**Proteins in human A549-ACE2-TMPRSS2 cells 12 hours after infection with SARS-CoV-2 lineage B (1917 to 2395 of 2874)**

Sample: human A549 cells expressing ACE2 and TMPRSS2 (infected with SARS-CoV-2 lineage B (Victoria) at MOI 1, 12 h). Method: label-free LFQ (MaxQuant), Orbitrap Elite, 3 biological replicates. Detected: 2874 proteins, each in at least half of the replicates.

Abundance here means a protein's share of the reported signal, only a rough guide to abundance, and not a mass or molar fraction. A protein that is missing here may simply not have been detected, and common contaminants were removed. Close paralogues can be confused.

| gene | abundance (ppm) | detected in |
| --- | --- | --- |
| COX7A2L | 28 | 3/3 |
| DCTPP1 | 28 | 3/3 |
| PTDSS1 | 28 | 3/3 |
| DAG1 | 28 | 3/3 |
| FLOT1 | 28 | 3/3 |
| GTF2F1 | 28 | 3/3 |
| TFB2M | 28 | 3/3 |
| TPP2 | 28 | 3/3 |
| GEMIN4 | 28 | 3/3 |
| CTSC | 28 | 3/3 |
| CDK2/CDK3 | 28 | 3/3 |
| DDX56 | 28 | 3/3 |
| HMGN1 | 28 | 3/3 |
| NOC3L | 28 | 3/3 |
| SIGMAR1 | 27 | 3/3 |
| RAI14 | 27 | 3/3 |
| EPN1 | 27 | 3/3 |
| ECI2 | 27 | 3/3 |
| SLC4A2 | 27 | 3/3 |
| PMPCA | 27 | 3/3 |
| SH2D4A | 27 | 3/3 |
| KIF2A | 27 | 3/3 |
| SNX6 | 27 | 3/3 |
| IK | 27 | 3/3 |
| CD59 | 27 | 3/3 |
| HECTD3 | 27 | 2/3 |
| EARS2 | 27 | 3/3 |
| LGALS3BP | 27 | 3/3 |
| RAB27B | 27 | 3/3 |
| TIMM17A | 27 | 3/3 |
| NUP153 | 27 | 3/3 |
| GORASP2 | 27 | 3/3 |
| SCAF8 | 27 | 3/3 |
| SCYL2 | 27 | 3/3 |
| EMC2 | 27 | 3/3 |
| UBFD1 | 27 | 3/3 |
| GATAD2B | 27 | 3/3 |
| CNBP | 27 | 3/3 |
| NCAPH | 27 | 3/3 |
| GPAT3 | 26 | 3/3 |
| CCNK | 26 | 3/3 |
| TTC1 | 26 | 3/3 |
| MT-ND5 | 26 | 3/3 |
| RBM42 | 26 | 3/3 |
| RALB | 26 | 3/3 |
| SETD3 | 26 | 3/3 |
| MRPL43 | 26 | 3/3 |
| NFS1 | 26 | 3/3 |
| NUP188 | 26 | 3/3 |
| HGS | 26 | 3/3 |
| ARFGAP2 | 26 | 3/3 |
| LSM4 | 26 | 2/3 |
| TMSB10 | 26 | 3/3 |
| ETHE1 | 26 | 3/3 |
| LMCD1 | 26 | 3/3 |
| ERCC6L | 26 | 3/3 |
| DPP9 | 26 | 3/3 |
| SYNPO | 26 | 3/3 |
| PRRC1 | 26 | 3/3 |
| PARN | 26 | 3/3 |
| FIS1 | 26 | 3/3 |
| NCOR2 | 26 | 3/3 |
| MRPL10 | 26 | 3/3 |
| MLPH | 26 | 3/3 |
| PLPBP | 26 | 3/3 |
| MVD | 26 | 3/3 |
| SUPT6H | 26 | 3/3 |
| PPAT | 26 | 3/3 |
| SLC25A4 | 26 | 3/3 |
| ELOVL5 | 26 | 3/3 |
| CYB5A | 26 | 3/3 |
| DNAJC2 | 26 | 3/3 |
| CFAP20 | 26 | 3/3 |
| MRPS25 | 26 | 3/3 |
| TMEM165 | 25 | 3/3 |
| DERA | 25 | 3/3 |
| NFKB2 | 25 | 3/3 |
| STX5 | 25 | 3/3 |
| STXBP1 | 25 | 3/3 |
| SLC16A1 | 25 | 3/3 |
| MRPL45 | 25 | 3/3 |
| TRIR | 25 | 3/3 |
| AIP | 25 | 3/3 |
| GOLPH3 | 25 | 3/3 |
| MRPS7 | 25 | 3/3 |
| COX7A2 | 25 | 2/3 |
| UBE3C | 25 | 3/3 |
| CAB39 | 25 | 3/3 |
| KIFBP | 25 | 3/3 |
| NGDN | 25 | 3/3 |
| LAMA5 | 25 | 2/3 |
| POLR1G | 25 | 3/3 |
| TGFBI | 25 | 3/3 |
| JMJD6 | 25 | 2/3 |
| MLKL | 25 | 3/3 |
| CPD | 25 | 3/3 |
| SCRN2 | 25 | 3/3 |
| ZW10 | 25 | 3/3 |
| AK3 | 25 | 3/3 |
| RANBP3 | 25 | 3/3 |
| UBA3 | 25 | 3/3 |
| RRP1 | 25 | 3/3 |
| DFFA | 25 | 3/3 |
| TMED5 | 25 | 3/3 |
| RBM47 | 24 | 3/3 |
| NUP210 | 24 | 3/3 |
| TP53BP1 | 24 | 3/3 |
| CMAS | 24 | 3/3 |
| RPAP3 | 24 | 3/3 |
| EMC7 | 24 | 3/3 |
| NOSIP | 24 | 3/3 |
| LRRC40 | 24 | 3/3 |
| CSTF1 | 24 | 3/3 |
| SUMO1/SUMO1P1 | 24 | 2/3 |
| NHP2 | 24 | 3/3 |
| TCAF1 | 24 | 3/3 |
| NCSTN | 24 | 3/3 |
| BPNT2 | 24 | 3/3 |
| CUTC | 24 | 3/3 |
| DCAF13 | 24 | 3/3 |
| PRPSAP1 | 24 | 3/3 |
| MON2 | 24 | 3/3 |
| FAM162A | 24 | 3/3 |
| UTP18 | 24 | 3/3 |
| LRBA | 24 | 3/3 |
| F11R | 24 | 3/3 |
| MRPS27 | 24 | 3/3 |
| PSMD10 | 24 | 3/3 |
| PPAN | 24 | 3/3 |
| TRIP6 | 24 | 3/3 |
| PQBP1 | 24 | 3/3 |
| NUP58 | 24 | 3/3 |
| QNG1 | 24 | 3/3 |
| TFAM | 24 | 3/3 |
| CSTF3 | 24 | 3/3 |
| PALM2AKAP2 | 24 | 3/3 |
| NTMT1 | 24 | 3/3 |
| DENR | 24 | 3/3 |
| MRPS17 | 24 | 3/3 |
| LEMD2 | 23 | 3/3 |
| PYCR2 | 23 | 3/3 |
| E9PSI1 | 23 | 3/3 |
| NDUFS8 | 23 | 3/3 |
| PPP6R1 | 23 | 3/3 |
| RBM22 | 23 | 3/3 |
| ACAD9 | 23 | 3/3 |
| PPID | 23 | 3/3 |
| WASL | 23 | 3/3 |
| PRKACA/PRKACB | 23 | 3/3 |
| TRIP10 | 23 | 3/3 |
| MT-ND1 | 23 | 3/3 |
| PAF1 | 23 | 3/3 |
| MAP2K3 | 23 | 3/3 |
| KDM1A | 23 | 3/3 |
| UBR5 | 23 | 3/3 |
| NOL10 | 23 | 3/3 |
| MRPL55 | 23 | 3/3 |
| FIP1L1 | 23 | 3/3 |
| THUMPD3 | 23 | 3/3 |
| MFF | 23 | 2/3 |
| BUD31 | 23 | 3/3 |
| PDCL3 | 23 | 3/3 |
| PMVK | 23 | 3/3 |
| ATP6V1C1 | 23 | 3/3 |
| FERMT2 | 23 | 3/3 |
| AKR7A2 | 23 | 3/3 |
| SLC12A2 | 23 | 3/3 |
| MTPAP | 23 | 3/3 |
| MIX23 | 23 | 3/3 |
| SMYD5 | 23 | 2/3 |
| GSDME | 23 | 3/3 |
| SNX17 | 23 | 3/3 |
| MRPL9 | 23 | 3/3 |
| POLDIP3 | 22 | 3/3 |
| OSBPL8 | 22 | 3/3 |
| MRPS18B | 22 | 3/3 |
| ZPR1 | 22 | 3/3 |
| MRPS5 | 22 | 3/3 |
| AVEN | 22 | 3/3 |
| ATXN10 | 22 | 3/3 |
| LEO1 | 22 | 3/3 |
| NXF1 | 22 | 3/3 |
| SEPTIN10 | 22 | 3/3 |
| MGLL | 22 | 3/3 |
| POLD2 | 22 | 3/3 |
| MRPL48 | 22 | 3/3 |
| QTRT1 | 22 | 3/3 |
| CRAT | 22 | 3/3 |
| TIMM13 | 22 | 3/3 |
| DPYSL3 | 22 | 3/3 |
| COX6C | 22 | 3/3 |
| UFL1 | 22 | 3/3 |
| OVCA2 | 22 | 3/3 |
| CHERP | 22 | 2/3 |
| SRRM1 | 22 | 3/3 |
| RFC3 | 22 | 3/3 |
| SART1 | 22 | 3/3 |
| TUBGCP2 | 22 | 3/3 |
| HIKESHI | 22 | 3/3 |
| ARFGAP1 | 22 | 3/3 |
| PI4K2A | 22 | 3/3 |
| MRPL2 | 22 | 3/3 |
| NDUFA11 | 22 | 2/3 |
| NDUFB6 | 22 | 3/3 |
| CYP51A1 | 22 | 3/3 |
| HCCS | 22 | 3/3 |
| RFC2 | 22 | 3/3 |
| TPP1 | 22 | 3/3 |
| SRPRA | 22 | 3/3 |
| UACA | 22 | 3/3 |
| MTX1 | 21 | 3/3 |
| RAD21 | 21 | 3/3 |
| EIF2B3 | 21 | 3/3 |
| NHLRC2 | 21 | 3/3 |
| HDGFL2 | 21 | 3/3 |
| TEX10 | 21 | 3/3 |
| PATL1 | 21 | 3/3 |
| PSMG1 | 21 | 3/3 |
| NPTN | 21 | 3/3 |
| ENO3 | 21 | 3/3 |
| SOAT1 | 21 | 3/3 |
| PTPN23 | 21 | 3/3 |
| MRPS31 | 21 | 3/3 |
| DIP2B | 21 | 3/3 |
| CLMN | 21 | 3/3 |
| GINS3 | 21 | 3/3 |
| ACADSB | 21 | 3/3 |
| SMARCE1 | 21 | 3/3 |
| CLN6 | 21 | 3/3 |
| GGCT | 21 | 3/3 |
| ABHD10 | 21 | 3/3 |
| SZRD1 | 21 | 3/3 |
| SHC1 | 21 | 3/3 |
| POLD1 | 21 | 3/3 |
| PDS5B | 21 | 3/3 |
| GOSR1 | 21 | 3/3 |
| PLXNB2 | 21 | 3/3 |
| MRPL23 | 21 | 3/3 |
| CENPV | 21 | 3/3 |
| EPDR1 | 21 | 3/3 |
| CTBP1 | 21 | 3/3 |
| FKBP8 | 21 | 3/3 |
| PWP2 | 21 | 3/3 |
| CDK11A/CDK11B | 21 | 3/3 |
| GMPPA | 21 | 3/3 |
| PPCS | 20 | 3/3 |
| HEBP2 | 20 | 3/3 |
| DNAJC13 | 20 | 3/3 |
| WDR74 | 20 | 3/3 |
| RAB3GAP1 | 20 | 3/3 |
| YAP1 | 20 | 3/3 |
| LIG3 | 20 | 3/3 |
| ATAD1 | 20 | 3/3 |
| SH3BGRL | 20 | 2/3 |
| ARPIN | 20 | 3/3 |
| CDC27 | 20 | 3/3 |
| TUBGCP3 | 20 | 3/3 |
| MRPL49 | 20 | 3/3 |
| DOCK5 | 20 | 3/3 |
| ZNF326 | 20 | 3/3 |
| AKAP13 | 20 | 3/3 |
| ACTR10 | 20 | 3/3 |
| RRP8 | 20 | 3/3 |
| FERMT1 | 20 | 3/3 |
| ARMC10 | 20 | 3/3 |
| METTL13 | 20 | 3/3 |
| BAG5 | 20 | 3/3 |
| SMARCA2/SMARCA4 | 20 | 3/3 |
| GALM | 20 | 3/3 |
| DST | 20 | 3/3 |
| FAM114A1 | 20 | 3/3 |
| ALG5 | 20 | 3/3 |
| NDC1 | 20 | 3/3 |
| DHPS | 20 | 3/3 |
| PDCD2L | 20 | 3/3 |
| PRKAB1 | 20 | 3/3 |
| MRPL47 | 20 | 3/3 |
| SIN3A | 20 | 3/3 |
| GOLGA2 | 20 | 3/3 |
| TBC1D5 | 20 | 3/3 |
| LARP4B | 20 | 3/3 |
| DEGS1 | 20 | 3/3 |
| NFIC | 20 | 3/3 |
| DCTD | 20 | 3/3 |
| MSMO1 | 20 | 3/3 |
| MPI | 20 | 3/3 |
| AHCYL1/AHCYL2 | 20 | 3/3 |
| C11orf54 | 19 | 3/3 |
| GIT1 | 19 | 3/3 |
| LDLR | 19 | 3/3 |
| PLD3 | 19 | 3/3 |
| C8orf33 | 19 | 3/3 |
| PPP4R2 | 19 | 3/3 |
| TIMMDC1 | 19 | 3/3 |
| LSG1 | 19 | 3/3 |
| RAB8A | 19 | 3/3 |
| PPIL3 | 19 | 3/3 |
| PELO | 19 | 3/3 |
| UBE2H | 19 | 3/3 |
| UBE2S | 19 | 3/3 |
| RALA | 19 | 3/3 |
| PPL | 19 | 3/3 |
| SLC4A1AP | 19 | 3/3 |
| TBC1D15 | 19 | 3/3 |
| SLC27A4 | 19 | 3/3 |
| WDR5 | 19 | 3/3 |
| CUL2 | 19 | 3/3 |
| AKT1 | 19 | 3/3 |
| SORBS3 | 19 | 2/3 |
| FKBP15 | 19 | 3/3 |
| DENND4C | 19 | 3/3 |
| CDK7 | 19 | 3/3 |
| PRC1 | 19 | 3/3 |
| CDH2 | 19 | 3/3 |
| NOP9 | 19 | 3/3 |
| PRPS1 | 19 | 3/3 |
| IKBKG | 19 | 3/3 |
| MYO5A | 19 | 3/3 |
| TMA16 | 19 | 3/3 |
| NIF3L1 | 19 | 3/3 |
| MORF4L1/MORF4L2 | 19 | 3/3 |
| NDUFS5 | 19 | 3/3 |
| ATP6V0A1 | 19 | 3/3 |
| AK4 | 19 | 3/3 |
| LAMC1 | 18 | 3/3 |
| RHOT2 | 18 | 3/3 |
| SNX27 | 18 | 3/3 |
| RBM10 | 18 | 3/3 |
| HMCN2 | 18 | 2/3 |
| LANCL1 | 18 | 3/3 |
| GTF3C5 | 18 | 3/3 |
| PSME4 | 18 | 3/3 |
| PIGT | 18 | 3/3 |
| ATP6V0D1 | 18 | 3/3 |
| CHMP7 | 18 | 3/3 |
| MRPL28 | 18 | 3/3 |
| DNTTIP2 | 18 | 3/3 |
| GNAI2 | 18 | 3/3 |
| CYP24A1 | 18 | 3/3 |
| PCM1 | 18 | 3/3 |
| PGM2 | 18 | 3/3 |
| UBL4A | 18 | 3/3 |
| DDX10 | 18 | 3/3 |
| ZNF638 | 18 | 3/3 |
| TOR4A | 18 | 3/3 |
| SON | 18 | 3/3 |
| SKIC2 | 18 | 3/3 |
| ATP6AP1 | 18 | 3/3 |
| COIL | 18 | 3/3 |
| NIT1 | 18 | 3/3 |
| ZC3H18 | 18 | 3/3 |
| MSI2 | 18 | 3/3 |
| SLC38A2 | 18 | 3/3 |
| CDK5RAP3 | 18 | 3/3 |
| GTF2F2 | 18 | 3/3 |
| AHCTF1 | 18 | 3/3 |
| HDDC2 | 18 | 3/3 |
| IPO8 | 18 | 3/3 |
| MRPS9 | 18 | 3/3 |
| CDC42SE2 | 18 | 3/3 |
| TRAPPC1 | 18 | 3/3 |
| LUC7L2 | 18 | 3/3 |
| SKIC3 | 18 | 3/3 |
| RNF20 | 18 | 3/3 |
| IQGAP3 | 17 | 3/3 |
| PTP4A1/PTP4A2 | 17 | 2/3 |
| CPLX2 | 17 | 3/3 |
| WASHC4 | 17 | 3/3 |
| PLCB3 | 17 | 3/3 |
| RAB9A | 17 | 3/3 |
| MT-ND4 | 17 | 2/3 |
| CTSZ | 17 | 3/3 |
| NUBP1 | 17 | 3/3 |
| WTAP | 17 | 3/3 |
| TELO2 | 17 | 3/3 |
| VPS25 | 17 | 3/3 |
| PPP4R1 | 17 | 3/3 |
| DMAC1 | 17 | 3/3 |
| EXOSC6 | 17 | 2/3 |
| SVIL | 17 | 3/3 |
| PPP1R8 | 17 | 2/3 |
| SYNJ2BP | 17 | 3/3 |
| MTPN | 17 | 3/3 |
| IPO11 | 17 | 3/3 |
| SPTLC2 | 17 | 3/3 |
| MTX2 | 17 | 2/3 |
| STXBP3 | 17 | 3/3 |
| NCOA5 | 17 | 3/3 |
| UCHL3 | 17 | 3/3 |
| MRPL16 | 17 | 3/3 |
| PPIH | 17 | 3/3 |
| DUSP23 | 17 | 3/3 |
| CHCHD4 | 17 | 3/3 |
| MELTF | 17 | 3/3 |
| PLA2G4A | 17 | 3/3 |
| ANAPC7 | 17 | 3/3 |
| SRA1 | 17 | 3/3 |
| RPL7L1 | 17 | 3/3 |
| RRAS2 | 17 | 2/3 |
| ZNF185 | 17 | 3/3 |
| TRAF2 | 17 | 3/3 |
| MRPL58 | 17 | 3/3 |
| COA6 | 16 | 3/3 |
| MRPL22 | 16 | 3/3 |
| DRG2 | 16 | 3/3 |
| PPM1B | 16 | 3/3 |
| GYS1 | 16 | 3/3 |
| ZCCHC8 | 16 | 3/3 |
| GSK3B | 16 | 3/3 |
| STAMBP | 16 | 3/3 |
| VPS28 | 16 | 2/3 |
| ASAH1 | 16 | 2/3 |
| RTCA | 16 | 3/3 |
| RCL1 | 16 | 3/3 |
| NFKB1 | 16 | 3/3 |
| CST3 | 16 | 3/3 |
| ARHGAP18 | 16 | 3/3 |
| EXOSC1 | 16 | 3/3 |
| TRIP12 | 16 | 3/3 |
| PRRC2A | 16 | 3/3 |
| SEC24B | 16 | 3/3 |
| MMGT1 | 16 | 3/3 |
| TRA2A | 16 | 2/3 |
| COX15 | 16 | 3/3 |
| EPS8 | 16 | 3/3 |
| CEP170 | 16 | 3/3 |
| PURA | 16 | 3/3 |
| ADD1 | 16 | 3/3 |
| UBXN4 | 16 | 3/3 |
| MAK16 | 16 | 3/3 |
| ELP3 | 16 | 3/3 |
| GPKOW | 16 | 3/3 |
| GLRX | 16 | 3/3 |
| AAAS | 16 | 2/3 |
| ARHGAP12 | 16 | 3/3 |
| RAB32 | 16 | 3/3 |
| ABCF3 | 16 | 3/3 |
| OGA | 16 | 3/3 |
| NEMF | 16 | 3/3 |
| SEC24A | 16 | 3/3 |
| GOPC | 16 | 3/3 |
| NR3C1 | 16 | 3/3 |
| NSUN5 | 16 | 3/3 |
| DCAF7 | 16 | 3/3 |
| TCF20 | 16 | 3/3 |
| ABRAXAS2 | 16 | 3/3 |
| FMNL1 | 16 | 3/3 |
| FLYWCH2/FLYWCH1 | 16 | 3/3 |
| PSAP | 16 | 3/3 |
| MRPL3 | 16 | 3/3 |
| GLA | 15 | 2/3 |
| BIN1 | 15 | 3/3 |
| NELFA | 15 | 3/3 |
| RAI1 | 15 | 3/3 |
| MAP1S | 15 | 3/3 |
| TP53RK | 15 | 3/3 |
| WDR75 | 15 | 3/3 |
| DDX20 | 15 | 3/3 |
| TRAPPC3 | 15 | 3/3 |
| NDUFA2 | 15 | 3/3 |
| ATOX1 | 15 | 3/3 |
| NUP50 | 15 | 3/3 |
| TIMM17B | 15 | 3/3 |
| TACC1 | 15 | 3/3 |
| ADD2 | 15 | 3/3 |
| TBC1D2 | 15 | 3/3 |
| DUS2 | 15 | 3/3 |
| MRPL50 | 15 | 3/3 |
| HMGA2 | 15 | 3/3 |
| ARHGAP35 | 15 | 3/3 |
| CHLSN | 15 | 3/3 |
| ALG1 | 15 | 3/3 |
| CPSF1 | 15 | 3/3 |
| RGS10 | 15 | 3/3 |
| PVR | 15 | 3/3 |
| QRICH1 | 15 | 3/3 |
| LUZP1 | 15 | 3/3 |
| RAP2B | 15 | 3/3 |
| PFKFB3/PFKFB2 | 15 | 3/3 |